Zea mays LOC100274515 fructose-bisphosphate aldolase [B6SSU6]

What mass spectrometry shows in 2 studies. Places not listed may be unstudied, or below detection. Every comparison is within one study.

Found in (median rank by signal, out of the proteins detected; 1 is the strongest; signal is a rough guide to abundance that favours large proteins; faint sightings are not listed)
leaf; #86 of 1200 (1 study)

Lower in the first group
leaves of popcorn maize seedlings of the osmotic-tolerant inbred line 1824-2 | PEG osmotic stress vs control in tolerant line | quantified only in Tolerant control (n=3)
leaves of popcorn maize seedlings of the osmotic-sensitive inbred line 1877-3 | PEG osmotic stress vs control in sensitive line | quantified only in Sensitive control (n=3)